Mus musculus Keratin, type II cuticular Hb2 (Krt82)

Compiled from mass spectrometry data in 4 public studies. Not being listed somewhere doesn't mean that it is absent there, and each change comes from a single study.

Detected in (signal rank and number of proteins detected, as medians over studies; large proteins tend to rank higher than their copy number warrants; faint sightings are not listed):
* skin: #530 of 5500 (2 studies, 440 to 620)
* forepaw: #970 of 1800 (1 study)
* saliva: #1800 of 2700 (1 study)